Homo sapiens B7Z518, cDNA FLJ55237, highly similar to Homo sapiens activating signal cointegrator 1 complex subunit 1 (ASCC1), mRNA

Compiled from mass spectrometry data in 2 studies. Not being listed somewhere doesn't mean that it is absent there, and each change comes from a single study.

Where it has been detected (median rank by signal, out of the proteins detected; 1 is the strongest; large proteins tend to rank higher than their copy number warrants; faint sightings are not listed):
SEM cells: rank 3000 of 8100 (1 study)
coronary artery smooth muscle cells: rank 2700 of 4000 (1 study)

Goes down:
CTCF degradation by IAA (48 h) vs untreated, in human SEM B-cell acute lymphoblastic leukemia cells carrying an auxin-inducible degron on CTCF: 1.4x (n=3)